Homo sapiens SLC29A3 (Equilibrative nucleoside transporter 3) [Q9BZD2]

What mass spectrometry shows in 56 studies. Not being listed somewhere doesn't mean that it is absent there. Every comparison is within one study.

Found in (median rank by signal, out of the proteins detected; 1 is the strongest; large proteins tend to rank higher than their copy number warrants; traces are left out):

• hepatocyte-like cells: rank 1100 of 3300 (1 study)
• microglia: rank 1700 of 7200 (1 study)
• monocyte-derived macrophages: rank 1400 of 4300 (5 studies, 440 to 2600)
• iPSC-derived macrophages: rank 2200 of 6100 (2 studies, 1600 to 2800)
• blastocyst: rank 2500 of 5800 (1 study)
• iPSC-derived microglia: rank 3500 of 6700 (2 studies, 3400 to 3600)
• NCI-H660 cells: rank 4400 of 9500 (1 study)
• cultured adipocytes: rank 3800 of 6000 (1 study)
• induced pluripotent stem cells: rank 4300 of 7300 (1 study)
• A549 cells: rank 4100 of 6500 (1 study)
• HepG2 cells: rank 4800 of 8400 (2 studies, 4300 to 5200)
• Huh7 cells (Homo sapiens with Severe acute respiratory syndrome coronavirus 2): rank 4800 of 7600 (1 study)
• CD4+ T cells: rank 5000 of 7700 (1 study)
• PSN1 cells: rank 5800 of 8900 (1 study)
• LNCaP cells: rank 5800 of 8800 (1 study)
• Huh7 cells: rank 5700 of 8200 (5 studies, 3600 to 7300)
• endothelial colony forming cells: rank 5800 of 8300 (1 study)
• blood outgrowth endothelial cells: rank 5800 of 8300 (1 study)
• HCT116 cells: rank 6600 of 11000 (1 study)
• iPSC-derived cardiomyocytes: rank 7200 of 11000 (1 study)

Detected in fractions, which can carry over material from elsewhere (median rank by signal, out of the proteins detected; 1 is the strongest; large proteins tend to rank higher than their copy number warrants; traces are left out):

• A549 cells, late endosomes (Homo sapiens with Influenza A virus): rank 1000 of 7200 (1 study)
• NGP cells, plasma membrane: rank 1300 of 5500 (1 study)

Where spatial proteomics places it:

• endoplasmic reticulum: SGBS adipocytes
• plasma membrane: SGBS preadipocytes

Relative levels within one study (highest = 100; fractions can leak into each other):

• MCF7 cells 100, LCC2 cells 78, HCC1937 cells 57, SK-BR-3 cells 55, down to HCC1569 cells 38
• HCC1419 cells 100, MCF7 cells 97, BT-20 cells 81, HCC1143 cells 73, down to HCC38 cells 56
• MHH-CALL-4 cells 100, COG-LL-394h cells 94, Kasumi-10 cells 85, TMD5 cells 67, down to NALM-6 cells 21

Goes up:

• human A431 epidermoid carcinoma cells; gefitinib (48 h) vs untreated, both with control siRNA: 1.4x (n=3)
• human A549 lung adenocarcinoma cells; bleomycin (60 ug/mL, 72 h) vs DMSO control: 1.6x (n=5)
• human A549 lung carcinoma cells; cisplatin vs dimethylformamide vehicle: 1.6x (n=5)
• surgically resected breast tissue from patients with triple-negative breast cancer; triple-negative breast tumor vs matched adjacent non-tumor tissue: 1.9x (n=9)
• human HCC827 lung adenocarcinoma cells; gefitinib-resistant HCC827/GR vs parental HCC827: 2x (n=3)
• human HEK293 wild-type cells; hypoxia (1% O2, 1 week) vs normoxia (21% O2): 2x (n=3)
• human HepG2 cells; PRMT6 knockout vs none, both in JMJD5 knockout cells: 1.5x (n=3)
• proliferative early-passage human IMR90 lung fibroblasts; DMAG-17 (3 days) vs untreated: 1.7x (n=3)
• proliferative early-passage human IMR90 lung fibroblasts; serum starvation (0.01% FBS, 1 day) vs complete medium: 2x (n=3)
• human Ff-I01 iPSCs differentiated into hepatocyte-like cells in 2D culture; day 7 of differentiation vs day 0 iPSCs: 2.4x (n=3)
• human Ff-I01 iPSCs differentiated into hepatocyte-like cells in 2D culture; day 9 of differentiation vs day 0 iPSCs: 3.2x (n=3)
• human Ff-I01 iPSCs differentiated into hepatocyte-like cells in 2D culture; day 11 of differentiation vs day 0 iPSCs: 4.2x (n=3)
• human Ff-I01 iPSCs differentiated into hepatocyte-like cells in 2D culture; day 13 of differentiation vs day 0 iPSCs: 6.4x (n=3); this study has 2 more such comparisons
• human LNCaP cells; compound T (48 h) vs DMSO: 1.8x (n=3)
• monocyte-derived myeloid cells from healthy human blood donors; CAF-induced MDSC vs immature dendritic cells: 2.5x (n=3)
• human OCI-Ly18 diffuse large B cell lymphoma cells; DOT1L inhibitor plus EZH2 inhibitor vs DMSO: 1.6x (n=4)
• human OCI-Ly8 diffuse large B cell lymphoma cells; DOT1L inhibitor plus EZH2 inhibitor vs DMSO: 1.9x (n=4)
• human ReNcell neural stem cells differentiated into neurons; day 8 vs day 0 of neuronal induction, 3D culture: 1.8x (n=2)
• human ReNcell neural stem cells differentiated into neurons; day 18 vs day 0 of neuronal induction, 3D culture: 1.6x (n=2)
• human SW1222 colorectal cancer cells; hypoxia vs normoxia, both at pH 6.4: 1.6x (n=3)
• human SW1222 colorectal cancer cells; acidic pH 6.4 vs pH 7.4, both in hypoxia: 1.5x (n=3)
• PMA-differentiated human THP-1 macrophages vs human THP-1 cells; PMA-differentiated M0 macrophages vs undifferentiated THP-1 monocytes: quantified only in M0 (n=3)
• human naive pluripotent stem cells differentiated in 2D culture toward trophectoderm; 2% DMSO vs N2B27 medium without DMSO: 1.8x
• human U1 promonocytic cells latently infected with HIV-1; DON vs untreated: 1.6x (n=3)
• human U1 promonocytic cells latently infected with HIV-1; DON plus prostratin vs untreated: 1.7x (n=3)
• human U937 promonocytic cells; DON vs untreated: 1.4x (n=3)
• human U937 promonocytic cells; DON plus prostratin vs untreated: 1.4x (n=3)

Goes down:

• human 22Rv1 prostate cancer cells vs human RWPE-1 benign prostate epithelial cells; 22Rv1 prostate cancer cells vs benign RWPE-1 cells, both in MEM: 3.6x (n=3)
• adipocytes differentiated in culture from stromal vascular fraction cells of human subcutaneous adipose tissue; rosiglitazone vs solvent control: 1.7x (n=7)
• immature hepatocytes (day 16 of differentiation) derived from human embryonic stem cells; HNF4A DNA-binding domain deletion vs wild type, at day 16: 4x (n=4)
• human iPSC-derived endothelial cells vs human induced pluripotent stem cells; iPSC-derived endothelial cells (day 21) vs undifferentiated iPSCs: 4.2x (n=3)
• membrane proteins from human lung adenocarcinoma cell lines; CL1-5 cell line vs CL1-0 cell line: 3.6x (n=3)
• surface proteins of human monocyte-derived macrophages differentiated in culture from CD14+ blood monocytes; interferon gamma (M1 polarisation) vs M-CSF-only control: 1.6x (n=2)
• human PC3 prostate cancer cells vs human RWPE-1 benign prostate epithelial cells; PC3 prostate cancer cells vs benign RWPE-1 cells, both in MEM: 2.9x (n=3)

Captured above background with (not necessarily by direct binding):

• neutravidin pull-downs of clicked probe-labeled proteins from human epithelial cancer cells; x-alk-IAA probe with UV vs without UV: quantified only in x-alk-IAA UV (n=4)
• streptavidin pull-downs of APEX2-biotinylated proteins from human HEK293T cells; lysosomal APEX2 (LAMP1) vs cytosolic APEX2 (NES): quantified only in LAMP1 (n=3)
• streptavidin pull-downs of APEX2-biotinylated proteins from human HEK293T cells; late endosome/lysosome APEX2 (LAMTOR1) vs cytosolic APEX2 (NES): quantified only in LAMTOR1 (n=3)
• anti-FLAG pull-downs from human Huh7 cells expressing FLAG-tagged dengue virus envelope protein; E273T envelope pull-down vs control pull-down: quantified only in Huh7 E273T (n=3)
• anti-galectin-9 immunoprecipitates from human monocyte-derived dendritic cells vs anti-IgG isotype control immunoprecipitates from human monocyte-derived dendritic cells; galectin-9 IP vs isotype IgG IP: quantified only in Gal9 IP (n=3)

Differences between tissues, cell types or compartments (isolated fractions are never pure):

• Homo sapiens A549 cells; late vs early endosomes, infected without amphotericin B: 5.2x higher (n=3)

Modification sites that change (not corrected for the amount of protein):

• S280 phosphorylation (Q9BZD2): human ML-1 cells; 10% serum (10 min) vs untreated: 3.3x higher (n=4)